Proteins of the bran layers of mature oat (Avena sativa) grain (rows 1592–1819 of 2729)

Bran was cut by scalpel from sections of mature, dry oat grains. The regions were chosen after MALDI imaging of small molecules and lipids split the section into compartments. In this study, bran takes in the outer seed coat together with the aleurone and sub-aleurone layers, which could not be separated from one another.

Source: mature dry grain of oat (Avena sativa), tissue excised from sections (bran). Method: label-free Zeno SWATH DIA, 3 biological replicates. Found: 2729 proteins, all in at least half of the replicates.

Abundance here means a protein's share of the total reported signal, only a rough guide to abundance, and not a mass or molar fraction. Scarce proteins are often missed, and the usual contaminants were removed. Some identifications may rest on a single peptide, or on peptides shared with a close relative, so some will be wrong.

| Gene name | Description | Matched species | Abundance (ppm) | Found in |
| --- | --- | --- | --- | --- |
| RAB11D | Ras-related protein Rab11D | Nicotiana tabacum | 42 | 3/3 |
| GSTU6 | Probable glutathione S-transferase GSTU6 | Oryza sativa | 42 | 3/3 |
| CBR1 | NADH--cytochrome b5 reductase 1 | Arabidopsis thaliana | 42 | 3/3 |
| Myg1 | MYG1 exonuclease | Mus musculus | 42 | 3/3 |
| Os05g0169000 | Thioredoxin H4-2 | Oryza sativa | 42 | 3/3 |
| At5g10770 | Aspartyl protease family protein At5g10770 | Arabidopsis thaliana | 41 | 3/3 |
| At1g43190 | Polypyrimidine tract-binding protein homolog 3 | Arabidopsis thaliana | 41 | 3/3 |
| AVESA.00001b.r3.5Dg0002824 | uncharacterized |  | 41 | 3/3 |
| TUFA | Elongation factor Tu, mitochondrial | Arabidopsis thaliana | 41 | 2/3 |
| PXG5 | Probable peroxygenase 5 | Arabidopsis thaliana | 41 | 3/3 |
| Smt1-1 | Cycloartenol-C-24-methyltransferase 1 | Oryza sativa | 41 | 3/3 |
| Hpgd | 15-hydroxyprostaglandin dehydrogenase [NAD(+)] | Rattus norvegicus | 41 | 3/3 |
| Pin4 | Peptidyl-prolyl cis-trans isomerase NIMA-interacting 4 | Mus musculus | 41 | 3/3 |
| HSP70-1 | Heat shock 70 kDa protein 1 | Arabidopsis thaliana | 41 | 3/3 |
| ADF2 | Actin-depolymerizing factor 2 | Oryza sativa | 41 | 3/3 |
| AVESA.00001b.r3.4Dg0000069 | uncharacterized |  | 41 | 3/3 |
| SNRPB | Small nuclear ribonucleoprotein-associated protein B' | Gallus gallus | 41 | 3/3 |
| ECR1 | NEDD8-activating enzyme E1 catalytic subunit | Arabidopsis thaliana | 41 | 3/3 |
| At2g01630 | Glucan endo-1,3-beta-glucosidase 3 | Arabidopsis thaliana | 40 | 3/3 |
| SPAC227.14 | Putative uridine kinase C227.14 | Schizosaccharomyces pombe | 40 | 2/3 |
| HISN2 | Histidine biosynthesis bifunctional protein hisIE, chloroplastic | Arabidopsis thaliana | 40 | 3/3 |
| GCS1 | Mannosyl-oligosaccharide glucosidase GCS1 | Arabidopsis thaliana | 40 | 3/3 |
| NAT6 | Nucleobase-ascorbate transporter 6 | Arabidopsis thaliana | 40 | 3/3 |
| DDB_G0289029 | IST1-like protein | Dictyostelium discoideum | 40 | 3/3 |
| brcc3 | Lys-63-specific deubiquitinase BRCC36 | Salmo salar | 40 | 3/3 |
| TOM40-1 | Mitochondrial import receptor subunit TOM40-1 | Arabidopsis thaliana | 40 | 3/3 |
| UCRI | Cytochrome b-c1 complex subunit Rieske, mitochondrial | Zea mays | 40 | 3/3 |
| FTB | Protein farnesyltransferase subunit beta | Pisum sativum | 40 | 3/3 |
| APS2 | ATP sulfurylase 2 | Arabidopsis thaliana | 40 | 3/3 |
| eIF4E | Eukaryotic translation initiation factor 4E-1 | Triticum aestivum | 40 | 3/3 |
| AVESA.00001b.r3.4Ag0001449 | uncharacterized |  | 40 | 3/3 |
| FPS | Farnesyl pyrophosphate synthase | Zea mays | 40 | 3/3 |
| TUBB4 | Tubulin beta-4 chain | Eleusine indica | 40 | 3/3 |
| babam2 | BRISC and BRCA1-A complex member 2 | Xenopus tropicalis | 40 | 3/3 |
| GDH1 | Glutamate dehydrogenase 1, mitochondrial | Oryza sativa | 40 | 3/3 |
| HVA22 | Protein HVA22 | Hordeum vulgare | 40 | 3/3 |
| PER18 | Peroxidase 18 | Arabidopsis thaliana | 40 | 3/3 |
| At4g18375 | KH domain-containing protein At4g18375 | Arabidopsis thaliana | 40 | 3/3 |
| FRO1 | NADH dehydrogenase [ubiquinone] iron-sulfur protein 4, mitochondrial | Arabidopsis thaliana | 40 | 3/3 |
| caz | RNA-binding protein cabeza | Drosophila melanogaster | 40 | 3/3 |
| At3g22845 | Transmembrane emp24 domain-containing protein p24beta3 | Arabidopsis thaliana | 40 | 3/3 |
| RNU1 | U1 small nuclear ribonucleoprotein 70 kDa | Arabidopsis thaliana | 40 | 3/3 |
| RSA1 | Protein SHORT ROOT IN SALT MEDIUM 1 | Arabidopsis thaliana | 40 | 3/3 |
| AAP19-1 | AP-1 complex subunit sigma-1 | Arabidopsis thaliana | 40 | 3/3 |
| DIT2 | Dicarboxylate transporter 2, chloroplastic | Spinacia oleracea | 40 | 3/3 |
| AVESA.00001b.r3.1Ag0003021 | uncharacterized |  | 39 | 3/3 |
| RITF1 | Protein RGF1 INDUCIBLE TRANSCRIPTION FACTOR 1 | Arabidopsis thaliana | 39 | 3/3 |
| AOC | Allene oxide cyclase, chloroplastic | Oryza sativa | 39 | 3/3 |
| Os03g0617900 | Probable N-acetyl-gamma-glutamyl-phosphate reductase, chloroplastic | Oryza sativa | 39 | 3/3 |
| RLP54 | Receptor-like protein 54 | Arabidopsis thaliana | 39 | 3/3 |
| Os01g0911100 | DEAD-box ATP-dependent RNA helicase 30 | Oryza sativa | 39 | 3/3 |
| OEP24 | Outer envelope pore protein 24, chloroplastic | Oryza sativa | 39 | 3/3 |
| AXR1 | NEDD8-activating enzyme E1 regulatory subunit AXR1 | Arabidopsis thaliana | 39 | 3/3 |
| GSTT1 | Glutathione S-transferase T1 | Arabidopsis thaliana | 39 | 3/3 |
| AVESA.00001b.r3.5Cg0002372 | uncharacterized |  | 39 | 3/3 |
| UBC7 | Ubiquitin-conjugating enzyme E2 7 | Arabidopsis thaliana | 39 | 3/3 |
| GSTF1 | Probable glutathione S-transferase GSTF1 | Oryza sativa | 39 | 3/3 |
| CSTLP2 | CMP-sialic acid transporter 2 | Oryza sativa | 39 | 3/3 |
| yabD | Uncharacterized metal-dependent hydrolase YabD | Bacillus subtilis | 39 | 3/3 |
| CSN3 | COP9 signalosome complex subunit 3 | Arabidopsis thaliana | 39 | 3/3 |
| PDAT1 | Phospholipid:diacylglycerol acyltransferase 1 | Arabidopsis thaliana | 39 | 3/3 |
| NPSN13 | Novel plant SNARE 13 | Arabidopsis thaliana | 39 | 3/3 |
| QRT3 | Polygalacturonase QRT3 | Arabidopsis thaliana | 39 | 3/3 |
| GDH2 | Glutamate dehydrogenase 2, mitochondrial | Oryza sativa | 39 | 3/3 |
| JOX2 | Jasmonate-induced oxygenase 2 | Arabidopsis thaliana | 38 | 3/3 |
| PAS1 | Peptidyl-prolyl cis-trans isomerase PASTICCINO1 | Arabidopsis thaliana | 38 | 3/3 |
| CYP40 | Peptidyl-prolyl cis-trans isomerase CYP40 | Arabidopsis thaliana | 38 | 3/3 |
| At5g06060 | Tropinone reductase homolog At5g06060 | Arabidopsis thaliana | 38 | 3/3 |
| OSK1 | Serine/threonine protein kinase OSK1 | Oryza sativa | 38 | 3/3 |
| GME-2 | GDP-mannose 3,5-epimerase 2 | Oryza sativa | 38 | 3/3 |
| MPK6 | Mitogen-activated protein kinase 6 | Oryza sativa | 38 | 3/3 |
| Os03g0708600 | DEAD-box ATP-dependent RNA helicase 21 | Oryza sativa | 38 | 3/3 |
| AVESA.00001b.r3.1Ag0001338 | uncharacterized |  | 38 | 3/3 |
| Os03g0802700 | DEAD-box ATP-dependent RNA helicase 27 | Oryza sativa | 38 | 3/3 |
| ACHE | GDSL esterase/lipase ACHE | Zea mays | 38 | 3/3 |
| ASP1 | Aspartic proteinase Asp1 | Oryza sativa | 38 | 3/3 |
| ddl | D-alanine--D-alanine ligase | Borreliella afzelii | 38 | 3/3 |
| At2g19790 | AP-4 complex subunit sigma | Arabidopsis thaliana | 38 | 3/3 |
| AVESA.00001b.r3.2Ag0001226 | uncharacterized |  | 38 | 3/3 |
| FLA2 | Fasciclin-like arabinogalactan protein 2 | Arabidopsis thaliana | 38 | 3/3 |
| PP7 | Serine/threonine-protein phosphatase 7 | Arabidopsis thaliana | 38 | 3/3 |
| PRPX | Pathogen-related protein | Hordeum vulgare | 38 | 3/3 |
| CAPP1 | Phosphoenolpyruvate carboxylase, housekeeping isozyme | Saccharum hybrid | 38 | 3/3 |
| Os04g0659500 | Probable protein phosphatase 2C 45 | Oryza sativa | 38 | 3/3 |
| yrpB | Probable nitronate monooxygenase | Bacillus subtilis | 38 | 3/3 |
| RPI3 | Probable ribose-5-phosphate isomerase 3, chloroplastic | Arabidopsis thaliana | 38 | 3/3 |
| AP25 | Aspartyl protease 25 | Oryza sativa | 38 | 3/3 |
| CPN20 | 20 kDa chaperonin, chloroplastic | Arabidopsis thaliana | 38 | 3/3 |
| gluA | Lysosomal beta glucosidase | Dictyostelium discoideum | 38 | 2/3 |
| At1g21400 | 2-oxoisovalerate dehydrogenase subunit alpha 1, mitochondrial | Arabidopsis thaliana | 38 | 3/3 |
| UPF1 | Regulator of nonsense transcripts 1 homolog | Arabidopsis thaliana | 37 | 3/3 |
| Mfap1 | Microfibrillar-associated protein 1 | Drosophila melanogaster | 37 | 2/3 |
| HMT-3 | Homocysteine S-methyltransferase 3 | Zea mays | 37 | 3/3 |
| RAD51A/RAD51B | DNA repair protein RAD51 homolog A | Zea mays | 37 | 3/3 |
| ACA5 | Calcium-transporting ATPase 5, plasma membrane-type | Oryza sativa | 37 | 3/3 |
| SR45A | Serine/arginine-rich splicing factor SR45a | Arabidopsis thaliana | 37 | 3/3 |
| CSN1 | COP9 signalosome complex subunit 1 | Arabidopsis thaliana | 37 | 3/3 |
| WAV2 | Alpha/beta hydrolase domain-containing protein WAV2 | Arabidopsis thaliana | 37 | 3/3 |
| CXE12 | Probable carboxylesterase 12 | Arabidopsis thaliana | 37 | 3/3 |
| AVESA.00001b.r3.1Dg0002917 | uncharacterized |  | 37 | 3/3 |
| emc2-a | ER membrane protein complex subunit 2-A | Xenopus laevis | 37 | 3/3 |
| Os03g0268400 | Probable mannose-1-phosphate guanylyltransferase 1 | Oryza sativa | 37 | 3/3 |
| At1g06900 | Nardilysin-like | Arabidopsis thaliana | 37 | 3/3 |
| ARA1 | L-arabinokinase | Arabidopsis thaliana | 37 | 3/3 |
| FKBP20-1 | Peptidyl-prolyl cis-trans isomerase FKBP20-1 | Arabidopsis thaliana | 37 | 3/3 |
| MUR1 | GDP-mannose 4,6 dehydratase 2 | Arabidopsis thaliana | 37 | 3/3 |
| VTI13 | Vesicle transport v-SNARE 13 | Arabidopsis thaliana | 37 | 3/3 |
| LTA3 | Dihydrolipoyllysine-residue acetyltransferase component 1 of pyruvate dehydrogenase complex, mitochondrial | Arabidopsis thaliana | 37 | 3/3 |
| AVESA.00001b.r3.7Dg0000937 | uncharacterized |  | 37 | 2/3 |
| At1g03900 | Uncharacterized protein At1g03900 | Arabidopsis thaliana | 37 | 3/3 |
| CLPS3 | Protein CLP1 homolog | Arabidopsis thaliana | 37 | 3/3 |
| THIC2 |  |  | 36 | 3/3 |
| BAG4 | BAG family molecular chaperone regulator 4 | Arabidopsis thaliana | 36 | 3/3 |
| RGP2 | Ras-related protein RGP2 | Oryza sativa | 36 | 3/3 |
| AMY3 | Alpha-amylase 3, chloroplastic | Arabidopsis thaliana | 36 | 3/3 |
| At3g52640/At3g52650 | Nicastrin | Arabidopsis thaliana | 36 | 3/3 |
| At5g06830 | CDK5RAP3 protein homolog | Arabidopsis thaliana | 36 | 3/3 |
| guaA | GMP synthase [glutamine-hydrolyzing] | Aquifex aeolicus | 36 | 3/3 |
| BXL6 | Probable beta-D-xylosidase 6 | Arabidopsis thaliana | 36 | 3/3 |
| AP17 | AP-2 complex subunit sigma | Arabidopsis thaliana | 36 | 3/3 |
| MIC60 | MICOS complex subunit MIC60 | Uncinocarpus reesii | 36 | 3/3 |
| ufd1 | Ubiquitin fusion degradation protein 1 homolog | Dictyostelium discoideum | 36 | 3/3 |
| ABCC2 | ABC transporter C family member 2 | Arabidopsis thaliana | 36 | 3/3 |
| Os03g0268000 | Serine/threonine-protein phosphatase PP1 | Oryza sativa | 36 | 3/3 |
| PCUBI4-1 | Polyubiquitin | Petroselinum crispum | 36 | 3/3 |
| ttc38 | Tetratricopeptide repeat protein 38 | Danio rerio | 36 | 3/3 |
| ALPHAC-AD | AP-2 complex subunit alpha-2 | Arabidopsis thaliana | 36 | 3/3 |
| SG1 | protein SLOW GREEN 1, chloroplastic | Arabidopsis thaliana | 36 | 3/3 |
| Samm50 | Sorting and assembly machinery component 50 homolog | Mus musculus | 36 | 3/3 |
| PYRC | Dihydroorotase, mitochondrial | Oryza sativa | 36 | 3/3 |
| CYP71BE54 | Desmethyl-deoxy-podophyllotoxin synthase | Sinopodophyllum hexandrum | 36 | 3/3 |
| CINV1 | Cytosolic invertase 1 | Oryza sativa | 36 | 3/3 |
| APXT | L-ascorbate peroxidase T, chloroplastic | Arabidopsis thaliana | 36 | 3/3 |
| UGT88F3 | UDP-glycosyltransferase 88F3 | Pyrus communis | 36 | 3/3 |
| AVESA.00001b.r3.5Cg0000099 | uncharacterized |  | 36 | 3/3 |
| AVESA.00001b.r3.3Cg0002179 | uncharacterized |  | 36 | 3/3 |
| MTACP2 | Acyl carrier protein 2, mitochondrial | Arabidopsis thaliana | 36 | 3/3 |
| HCS1 | Biotin--protein ligase 1, chloroplastic | Arabidopsis thaliana | 36 | 3/3 |
| EIF5 | Eukaryotic translation initiation factor 5 | Zea mays | 36 | 3/3 |
| CID4 | Polyadenylate-binding protein-interacting protein 4 | Arabidopsis thaliana | 36 | 3/3 |
| rib5 | Riboflavin synthase | Schizosaccharomyces pombe | 36 | 3/3 |
| LA1 | La protein 1 | Arabidopsis thaliana | 36 | 3/3 |
| EIF2D | Eukaryotic translation initiation factor 2D | Oryctolagus cuniculus | 35 | 3/3 |
| PCO1 | Plant cysteine oxidase 1 | Arabidopsis thaliana | 35 | 3/3 |
| R1 | Alpha-glucan water dikinase, chloroplastic | Citrus reticulata | 35 | 3/3 |
| PP5 | Serine/threonine-protein phosphatase 5 | Solanum lycopersicum | 35 | 3/3 |
| CARM1 | Probable histone-arginine methyltransferase CARM1 | Oryza sativa | 35 | 3/3 |
| LRX1 | Leucine-rich repeat extensin-like protein 1 | Arabidopsis thaliana | 35 | 3/3 |
| endoub | Uridylate-specific endoribonuclease B | Danio rerio | 35 | 3/3 |
| nuo20.9 | NADH-ubiquinone oxidoreductase 20.9 kDa subunit | Neurospora crassa | 35 | 3/3 |
| At1g66430 | Probable fructokinase-6, chloroplastic | Arabidopsis thaliana | 35 | 3/3 |
| LIGB | Extradiol ring-cleavage dioxygenase | Arabidopsis thaliana | 35 | 3/3 |
| ACBP6 | Acyl-CoA-binding domain-containing protein 6 | Oryza sativa | 35 | 3/3 |
| AAEL006684 | Cytokine-like nuclear factor N-PAC | Aedes aegypti | 35 | 3/3 |
| EPSPS | 3-phosphoshikimate 1-carboxyvinyltransferase, chloroplastic | Petunia hybrida | 35 | 3/3 |
| ROC4 | 31 kDa ribonucleoprotein, chloroplastic | Nicotiana sylvestris | 35 | 3/3 |
| AVESA.00001b.r3.2Cg0001327 | uncharacterized |  | 35 | 3/3 |
| DMAS1-D | Deoxymugineic acid synthase 1-D | Triticum aestivum | 35 | 3/3 |
| At1g77220 | Protein LAZ1 homolog 1 | Arabidopsis thaliana | 35 | 3/3 |
| MIFH | Macrophage migration inhibitory factor homolog | Trichuris trichiura | 35 | 3/3 |
| CKX1 | Cytokinin dehydrogenase 1 | Oryza sativa | 35 | 3/3 |
| ctps1 | CTP synthase 1 | Danio rerio | 35 | 2/3 |
| UGE-1 | UDP-glucose 4-epimerase 1 | Oryza sativa | 35 | 3/3 |
| PIP2-3 | Probable aquaporin PIP2-3 | Oryza sativa | 35 | 3/3 |
| DDB_G0269860 | Probable importin-7 homolog | Dictyostelium discoideum | 35 | 3/3 |
| DHAR2 | Probable glutathione S-transferase DHAR2, chloroplastic | Oryza sativa | 35 | 3/3 |
| U2A' | U2 small nuclear ribonucleoprotein A' | Arabidopsis thaliana | 35 | 3/3 |
| OTU2 | OVARIAN TUMOR DOMAIN-containing deubiquitinating enzyme 2 | Arabidopsis thaliana | 34 | 3/3 |
| At1g06620 | 1-aminocyclopropane-1-carboxylate oxidase homolog 1 | Arabidopsis thaliana | 34 | 3/3 |
| SILD | Secoisolariciresinol dehydrogenase | Forsythia intermedia | 34 | 3/3 |
| DDB_G0292028 | von Willebrand factor A domain-containing protein DDB_G0292028 | Dictyostelium discoideum | 34 | 3/3 |
| Os02g0194200 | Zinc finger CCCH domain-containing protein 14 | Oryza sativa | 34 | 3/3 |
| At4g09670 | Uncharacterized oxidoreductase At4g09670 | Arabidopsis thaliana | 34 | 3/3 |
| SPBC16G5.07c | Uncharacterized protein C16G5.07c | Schizosaccharomyces pombe | 34 | 3/3 |
| SNX2A | Sorting nexin 2A | Arabidopsis thaliana | 34 | 3/3 |
| Os02g0714600 | Ribose-phosphate pyrophosphokinase 4 | Oryza sativa | 34 | 3/3 |
| At3g26560 | Probable pre-mRNA-splicing factor ATP-dependent RNA helicase DEAH5 | Arabidopsis thaliana | 34 | 3/3 |
| Zpr1 | Zinc finger protein ZPR1 | Mus musculus | 34 | 3/3 |
| ZEU1 | Thymidylate kinase | Arabidopsis thaliana | 34 | 3/3 |
| LGALDH | L-galactose dehydrogenase | Arabidopsis thaliana | 34 | 3/3 |
| FACE1 | CAAX prenyl protease 1 homolog | Oryza sativa | 34 | 3/3 |
| HD6 | Casein kinase II subunit alpha-2 | Oryza sativa | 34 | 3/3 |
| KIN7D | Kinesin-like protein KIN-7D, mitochondrial | Arabidopsis thaliana | 34 | 2/3 |
| TIM17-2 | Mitochondrial import inner membrane translocase subunit TIM17-2 | Arabidopsis thaliana | 34 | 3/3 |
| Os08g0176100 | Phosphopantothenate--cysteine ligase 2 | Oryza sativa | 34 | 3/3 |
| PMK | Phosphomevalonate kinase, peroxisomal | Arabidopsis thaliana | 34 | 3/3 |
| GAMMACA1 | Gamma carbonic anhydrase 1, mitochondrial | Arabidopsis thaliana | 34 | 3/3 |
| KDSB | 3-deoxy-manno-octulosonate cytidylyltransferase | Zea mays | 34 | 3/3 |
| SCL30A | Serine/arginine-rich SC35-like splicing factor SCL30A | Arabidopsis thaliana | 34 | 3/3 |
| SPDSYN1 | Spermidine synthase 1 | Oryza sativa | 34 | 3/3 |
| EIF4B | Eukaryotic translation initiation factor 4B1 | Triticum aestivum | 33 | 3/3 |
| VSR7 | Vacuolar-sorting receptor 7 | Arabidopsis thaliana | 33 | 3/3 |
| APK3 | Adenylyl-sulfate kinase 3 | Arabidopsis thaliana | 33 | 3/3 |
| EIF2B4 | Translation initiation factor eIF2B subunit delta | Oryctolagus cuniculus | 33 | 3/3 |
| FTSH5 | ATP-dependent zinc metalloprotease FTSH 5, mitochondrial | Oryza sativa | 33 | 3/3 |
| COPE1 | Coatomer subunit epsilon-1 | Oryza sativa | 33 | 3/3 |
| CPR1 | NADPH--cytochrome P450 reductase 1 | Oryza sativa | 33 | 3/3 |
| SYT5 | Synaptotagmin-5 | Arabidopsis thaliana | 33 | 3/3 |
| INO1 | Inositol-3-phosphate synthase | Hordeum vulgare | 33 | 3/3 |
| MMT1 | Methionine S-methyltransferase | Hordeum vulgare | 33 | 3/3 |
| AVESA.00001b.r3.4Ag0001183 | uncharacterized |  | 33 | 3/3 |
| ACBP3 | Acyl-CoA-binding domain-containing protein 3 | Oryza sativa | 33 | 3/3 |
| AVESA.00001b.r3.4Dg0001909 | uncharacterized |  | 33 | 3/3 |
| HGV2 | Protein HGV2 | Halocynthia roretzi | 33 | 3/3 |
| CBBY | CBBY-like protein | Arabidopsis thaliana | 33 | 3/3 |
| PK | Pyridoxal kinase | Arabidopsis thaliana | 33 | 3/3 |
| DRP3A | Dynamin-related protein 3A | Arabidopsis thaliana | 33 | 3/3 |
| At3g06530 | Uncharacterized protein At3g06530 | Arabidopsis thaliana | 33 | 3/3 |
| IBR3 | Probable acyl-CoA dehydrogenase IBR3 | Arabidopsis thaliana | 33 | 3/3 |
| URH2 | Probable uridine nucleosidase 2 | Arabidopsis thaliana | 33 | 3/3 |
| Eef1akmt2 | EEF1A lysine methyltransferase 2 | Mus musculus | 33 | 3/3 |
| TIL | Temperature-induced lipocalin-1 | Arabidopsis thaliana | 33 | 3/3 |
| AHP1 | Histidine-containing phosphotransfer protein 1 | Oryza sativa | 33 | 3/3 |
| HSFC2B | Heat stress transcription factor C-2b | Oryza sativa | 33 | 3/3 |
| LPR2 | Multicopper oxidase LPR1 homolog 2 | Oryza sativa | 33 | 3/3 |
| AGO1C | Protein argonaute 1C | Oryza sativa | 33 | 3/3 |
| MHZ4 | Protein MAO HUZI 4, chloroplastic | Oryza sativa | 33 | 3/3 |
| DSK2A | Ubiquitin domain-containing protein DSK2a | Arabidopsis thaliana | 33 | 3/3 |
| LTP3 | Probable non-specific lipid-transfer protein 3 | Triticum aestivum | 32 | 3/3 |
| Os10g0516300 | Electron transfer flavoprotein-ubiquinone oxidoreductase, mitochondrial | Oryza sativa | 32 | 3/3 |
| At5g39410 | Probable mitochondrial saccharopine dehydrogenase-like oxidoreductase At5g39410 | Arabidopsis thaliana | 32 | 3/3 |
| SDP6 | Glycerol-3-phosphate dehydrogenase SDP6, mitochondrial | Arabidopsis thaliana | 32 | 3/3 |
| AVESA.00001b.r3.1Ag0000096 | uncharacterized |  | 32 | 3/3 |
| PLP3B | Thioredoxin domain-containing protein PLP3B | Arabidopsis thaliana | 32 | 3/3 |
| VDAC3 | Mitochondrial outer membrane protein porin 3 | Oryza sativa | 32 | 3/3 |
| AMSH2 | AMSH-like ubiquitin thioesterase 2 | Arabidopsis thaliana | 32 | 3/3 |
| OEP37 | Outer envelope pore protein 37, chloroplastic | Pisum sativum | 32 | 3/3 |
| Scyl2 | SCY1-like protein 2 | Mus musculus | 32 | 3/3 |